Title: bun107 – UBP9-binding protein bun107 in Schizosaccharomyces pombe

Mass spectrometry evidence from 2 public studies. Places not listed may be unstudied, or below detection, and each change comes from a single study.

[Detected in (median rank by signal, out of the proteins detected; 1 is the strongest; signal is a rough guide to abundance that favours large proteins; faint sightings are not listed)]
- cultured cells — no. 1600 of 3600 (1 study)

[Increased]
- phosphate-free medium for 8 h vs before starvation — Schizosaccharomyces pombe whole-cell lysates — 1.3x
- phosphate-free medium for 12 h vs before starvation — Schizosaccharomyces pombe whole-cell lysates — 1.4x
- phosphate-free medium for 24 h vs before starvation — Schizosaccharomyces pombe whole-cell lysates — 1.7x